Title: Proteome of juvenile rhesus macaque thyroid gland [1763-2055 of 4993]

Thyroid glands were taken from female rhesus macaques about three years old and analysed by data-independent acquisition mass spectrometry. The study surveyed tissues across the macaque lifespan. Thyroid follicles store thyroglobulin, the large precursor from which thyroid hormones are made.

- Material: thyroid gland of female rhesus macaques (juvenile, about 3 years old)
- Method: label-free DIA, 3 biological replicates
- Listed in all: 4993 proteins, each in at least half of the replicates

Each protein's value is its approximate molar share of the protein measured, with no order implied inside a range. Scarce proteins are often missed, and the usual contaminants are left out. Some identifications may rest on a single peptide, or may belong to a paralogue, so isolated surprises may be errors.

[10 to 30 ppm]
- Immunglobulin light chain variable region (A0A0H4LFN4)
- Immunglobulin light chain variable region (A0A0H4LVF2)
- A0A1D5Q150
- A0A1D5Q1G9
- A0A1D5Q2L0
- A0A1D5Q3N7
- A0A1D5Q3S8
- A0A1D5Q3T2
- A0A1D5Q3X8
- A0A1D5Q4F9
- A0A1D5Q602
- A0A1D5Q686
- A0A1D5Q699
- A0A1D5Q6M9
- A0A1D5Q6N4
- A0A1D5Q7E8
- A0A1D5Q9A9
- A0A1D5QD02
- A0A1D5QEX3
- A0A1D5QGI9
- A0A1D5QGY9
- A0A1D5QGZ9
- A0A1D5QJ12
- A0A1D5QKA9
- A0A1D5QLT1
- A0A1D5QN88
- A0A1D5QNU0
- A0A1D5QSP7
- High mobility group protein B3 (A0A1D5QTR4)
- A0A1D5QU02
- A0A1D5QUD4
- A0A1D5QVT3
- A0A1D5QW34
- A0A1D5QW74
- A0A1D5QXN2
- A0A1D5QY25
- A0A1D5R0S2
- A0A1D5R1V2
- A0A1D5R483
- A0A1D5R4B0
- A0A1D5R6X7
- A0A1D5R7I1
- A0A1D5R8D1
- A0A1D5R913
- Ig-like domain-containing protein (A0A1D5R940)
- A0A1D5R9F9
- A0A1D5RAI3
- A0A1D5RB04
- A0A1D5RKV9
- AP2 associated kinase 1 (AAK1)
- ATP binding cassette subfamily A member 8 (ABCA8)
- Acetyl-CoA acetyltransferase 2 (ACAT2)
- Apoptotic chromatin condensation inducer in the nucleus (ACIN1)
- long-chain-fatty-acid--CoA ligase (ACSL3)
- Actin-like protein 6A (ACTL6A)
- F-actin cross-linking protein (ACTN2)
- Adenylosuccinate lyase (ADSL)
- Actin filament-associated protein 1-like 2 (AFAP1L2)
- Afadin (AFDN)
- Aldehyde dehydrogenase 1 family member A2 (ALDH1A2)
- aldehyde dehydrogenase (NAD(+)) (ALDH1B1)
- Aldehyde dehydrogenase (ALDH3A1)
- Dolichyl-phosphate beta-glucosyltransferase (ALG5)
- Ankyrin 3 (ANK3)
- Aminopeptidase (ANPEP)
- AP-2 complex subunit alpha (AP2A2)
- AP-3 complex subunit sigma-1 (AP3S1)
- Apolipoprotein C-II (APOC2)
- Apolipoprotein D (APOD)
- Arpin (ARPIN)
- Ubiquitin-like-conjugating enzyme ATG3 (ATG3)
- Sodium/potassium-transporting ATPase subunit beta (ATP1B3)
- Gamma-butyrobetaine dioxygenase (BBOX1)
- 3-methyl-2-oxobutanoate dehydrogenase (2-methylpropanoyl-transferring) (BCKDHB)
- BCL2 associated transcription factor 1 (BCLAF1)
- BolA-like protein 1 (BOLA1)
- Phosphoglycerate mutase (BPGM)
- Biphenyl hydrolase like (BPHL)
- Mitochondrial import inner membrane translocase subunit (BTK)
- Calcium binding protein 39 like (CAB39L)
- Caspase-3 (CASP3)
- Coiled-coil domain-containing protein 22 (CCDC22)
- Cyclin L1 (CCNL1)
- Cadherin-13 (CDH13)
- Charged multivesicular body protein 4B (CHMP4B)
- Charged multivesicular body protein 5 (CHMP5)
- Protein farnesyltransferase subunit beta (CHURC1)
- Cytochrome c oxidase assembly factor 6 homolog (COA6)
- Collagen type IV alpha 5 chain (COL4A5)
- Collagen type VI alpha 6 chain (COL6A6)
- Cytochrome c oxidase subunit 1 (COX1)
- Inactive carboxypeptidase-like protein X2 (CPXM2)
- Crk-like protein (CRKL)
- Quinone oxidoreductase (CRYZ)
- Casein kinase II subunit beta (CSNK2B)
- C-terminal-binding protein 1 (CTBP1)
- Cytochrome b5 type B (CYB5B)
- Derlin (DERL1)
- DnaJ heat shock protein family (Hsp40) member B1 (DNAJB1)
- DOP1 leucine zipper like protein B (DOP1B)
- Dystrobrevin (DTNA)
- Eukaryotic translation elongation factor 1 epsilon-1 (EEF1E1)
- Phosphopantothenate--cysteine ligase (EGK_00637)
- Bifunctional glutamate/proline--tRNA ligase (EGK_01643)
- Ig-like domain-containing protein (EGK_02840)
- Ig-like domain-containing protein (EGK_02851)
- Arylsulfatase A (EGK_03210)
- CCHC-type domain-containing protein (EGK_04008)
- Cathepsin F (EGK_05961)
- Protein FAM180B (EGK_06286)
- Parathyroid hormone (EGK_06474)
- DUF1907 domain-containing protein (EGK_06790)
- Apolipoprotein A-IV (EGK_06926)
- Fructose-1,6-bisphosphatase isozyme 2 (EGK_07926)
- Kinesin-like protein KIF1C (EGK_08067)
- Gamma-soluble NSF attachment protein (EGK_09520)
- Endophilin-A2 (EGK_09938)
- Vasodilator-stimulated phosphoprotein (EGK_10759)
- Aminomethyltransferase (EGK_11636)
- Biotinidase (EGK_12122)
- DnaJ homolog subfamily A member 3, mitochondrial (EGK_12449)
- Argininosuccinate lyase (EGK_13649)
- Immediate early response 3-interacting protein 1 (EGK_13993)
- Platelet-derived growth factor C (EGK_16187)
- Creatine kinase S-type, mitochondrial (EGK_16645)
- Paracingulin (EGK_17525)
- Uncharacterized protein (EGK_18644)
- Adhesion protein (EGK_20235)
- Peptidyl-prolyl cis-trans isomerase D (EGK_20384)
- Eukaryotic translation initiation factor 2 subunit 1 (EIF2S1)
- Eukaryotic translation initiation factor 3 subunit F (EIF3F)
- Eukaryotic translation initiation factor 3 subunit K (EIF3K)
- phosphopyruvate hydratase (ENO2)
- Erythrocyte membrane protein band 4.1 like 3 (EPB41L3)
- Endothelial cell-selective adhesion molecule (ESAM)
- Extended synaptotagmin-2 (ESYT2)
- Persulfide dioxygenase ETHE1, mitochondrial (ETHE1)
- F6PU89
- F6PV37
- F6QPG9
- F6R8A7
- F6SCE9
- F6T9P0
- F6TZC2
- F6WCP0
- F6Z6Q9
- F6ZGS6
- F7BZB2
- Isochorismatase domain containing 2 (F7DWN8)
- F7ERJ8
- F7GJF0
- F7H3X5
- Purine nucleoside phosphorylase (F7H566)
- F7H7B1
- F7HGE0
- Microtubule-associated proteins 1A/1B light chain 3B (F7HI62)
- F7HLH9
- F7HUG4
- Phenylalanine--tRNA ligase alpha subunit (FARSA)
- Fibulin-1 (FBLN1)
- IgG receptor FcRn large subunit p51 (FCGRT)
- Flotillin (FLOT2)
- Far upstream element binding protein 3 (FUBP3)
- RNA-binding protein FXR1 (FXR1)
- G7NGU1
- N-acetylgalactosamine kinase (GALK2)
- Galactose-1-phosphate uridylyltransferase (GALT)
- H/ACA ribonucleoprotein complex subunit (GAR1)
- Glycine--tRNA ligase (GARS1)
- Glucosylceramidase (GBA)
- Golgi apparatus protein 1 (GLG1)
- Glyoxalase domain-containing protein 5 (GLOD5)
- Glutaredoxin-3 (GLRX3)
- Glutamine synthetase (GLUL)
- Cytokine-like nuclear factor N-PAC (GLYR1)
- Mannose-1-phosphate guanylyltransferase regulatory subunit alpha (GMPPA)
- GMP synthase [glutamine-hydrolyzing] (GMPS)
- Growth factor receptor-bound protein 2 (GRB2)
- Maleylacetoacetate isomerase (GSTZ1)
- Ral transcription factor IIIC subunit 1 (GTF3C1)
- Ig-like domain-containing protein (H9H523)
- Histidine--tRNA ligase, cytoplasmic (HARS1)
- histidine--tRNA ligase (HARS2)
- Host cell factor 1 (HCFC1)
- Histidine triad nucleotide binding protein 2 (HINT2)
- Hydroxymethylglutaryl-CoA lyase, mitochondrial (HMGCL)
- Hydroxysteroid dehydrogenase-like protein 2 (HSDL2)
- Heat shock 70 kDa protein 12A (HSPA12A)
- I2CYY2
- Isocitrate dehydrogenase [NAD] subunit, mitochondrial (IDH3B)
- Interleukin-6 receptor subunit beta (IL6ST)
- Integrin subunit alpha 3 (ITGA3)
- Tyrosine-protein kinase (ITK)
- Inosine triphosphate pyrophosphatase (ITPA)
- Dolichyl-diphosphooligosaccharide--protein glycosyltransferase subunit KCP2 (KRTCAP2)
- Leucine--tRNA ligase, cytoplasmic (LARS)
- Regulator of solute carriers 1 (LOC695047)
- glutathione transferase (LOC706634)
- Lactotransferrin (LTF)
- RNA-binding protein Luc7-like (LUC7L2)
- palmitoyl-protein hydrolase (LYPLA2)
- Core histone macro-H2A (MACROH2A2)
- LRP chaperone MESD (MESD)
- Transport and Golgi organization protein 1 homolog (MIA3)
- Mitochondrial carrier homolog 1 (MTCH1)
- Myotrophin (MTPN)
- Myosin-10 (MYH10)
- Nucleosome assembly protein 1 like 4 (NAP1L4)
- NADH dehydrogenase [ubiquinone] 1 alpha subcomplex subunit 12 (NDUFA12)
- NADH dehydrogenase [ubiquinone] 1 beta subcomplex subunit 1 (NDUFB1)
- NHL repeat-containing protein 2 (NHLRC2)
- NHL repeat-containing protein 3 (NHLRC3)
- Nucleolar protein 56 (NOP56)
- Nurim (NRM)
- 2'-5' oligoadenylate synthase (OAS1)
- Methylosome protein WDR77 (OVGP1)
- non-specific serine/threonine protein kinase (PAK2)
- Palladin (PALLD)
- Ethanolamine-phosphate cytidylyltransferase (PCYT2)
- PDGFA associated protein 1 (PDAP1)
- Protein disulfide-isomerase A5 (PDIA5)
- Astrocytic phosphoprotein PEA-15 (PEA15)
- Phosphoglycerate mutase (PGAM2)
- 14 kDa phosphohistidine phosphatase (PHPT1)
- Phosphatidylinositol-binding clathrin assembly protein (PICALM)
- Phosphoinositide phospholipase C (PLCD1)
- Amidophosphoribosyltransferase (PPAT)
- 5'-AMP-activated protein kinase catalytic subunit alpha-1 (PRKAA1)
- Vitamin K-dependent protein S (PROS1)
- Vimentin (PRPH)
- Proline-rich transmembrane protein 3 (PRRT3)
- Proteasome subunit beta (PSMB3)
- Proteasome subunit beta (PSMB5)
- 26S proteasome regulatory subunit 10B (PSMC6)
- 26S proteasome non-ATPase regulatory subunit 6 (PSMD6)
- Proteasome inhibitor PI31 subunit (PSMF1)
- Tyrosine-protein phosphatase non-receptor type (PTPN11)
- Receptor-type tyrosine-protein phosphatase alpha (PTPRA)
- Poly(U)-binding-splicing factor PUF60 (PUF60)
- Queuosine 5'-phosphate N-glycosylase/hydrolase (QNG1)
- Glutaminyl-peptide cyclotransferase (QPCT)
- RAB28, member RAS onco family (RAB28)
- RAD21 cohesin complex component (RAD21)
- small monomeric GTPase (RALA)
- RNA binding motif protein 39 (RBM39)
- RNA-binding protein 8A (RBM8A)
- Protein RCC2 (RCC2)
- NADP-retinol dehydrogenase (RDH11)
- GTP-binding protein Rheb (RHEB)
- Protein S100-A13 (S100A13)
- Secretory carrier-associated membrane protein (SCAMP3)
- Syndecan (SDC4)
- Signal peptidase complex catalytic subunit SEC11 (SEC11C)
- Septin (SEPTIN8)
- Heparin cofactor 2 (SERPIND1)
- Pulmonary surfactant-associated protein B (SFTPB)
- Solute carrier family 22 member 18 (SLC22A18)
- Calcium-binding mitochondrial carrier protein Aralar1 (SLC25A12)
- Heat shock protein 90 alpha family class B member 1 (SLC29A1)
- SWI/SNF-related matrix-associated actin-dependent regulator of chromatin subfamily E member 1 (SMARCE1)
- Synaptosomal-associated protein (SNAP23)
- U5 small nuclear ribonucleoprotein 200 kDa helicase (SNRNP200)
- Small nuclear ribonucleoprotein polypeptide A' (SNRPA1)
- Sortilin (SORT1)
- Signal recognition particle subunit SRP68 (SRP68)
- Serine/arginine-rich splicing factor 9 (SRSF9)
- protein-serine/threonine phosphatase (SSH3)
- FACT complex subunit SSRP1 (SSRP1)
- Signal transducer and activator of transcription (STAT3)
- Protein SGT1 homolog (SUGT1)
- Switch-associated protein 70 (SWAP70)
- Antigen peptide transporter 1 (TAP1)
- TBC1 domain family member 13 (TBC1D13)
- Mitochondrial import inner membrane translocase subunit (TIMM10)
- Transmembrane 9 superfamily member (TM9SF4)
- Protein kish (TMEM167A)
- non-specific serine/threonine protein kinase (TP53RK)
- EKC/KEOPS complex subunit TPRKB (TPRKB)
- Titin (TTN)
- U2 snRNP-associated SURP motif-containing protein (U2SURP)
- Ubiquitin-like modifier-activating enzyme 6 (UBA6)
- UBX domain-containing protein 4 (UBXN4)
- Ubiquitin-fold modifier-conjugating enzyme 1 (UFC1)
- Ubiquitin recognition factor in ER associated degradation 1 (UFD1)
- UDP-glucose ceramide glucosyltransferase-like 1 (UGGT2)
- Ubiquitin carboxyl-terminal hydrolase 7 (USP7)
- Vacuolar protein sorting 13 homolog A (VPS13A)
- Vacuolar protein sorting-associated protein 29 (VPS29)
- von Willebrand factor A domain-containing protein 5A (VWA5A)
- Wiskott-Aldrich syndrome protein family member (WASF2)
- p125 (XPC)
- Xaa-Pro aminopeptidase 1 (XPNPEP1)
- Tyrosine--tRNA ligase (YARS1)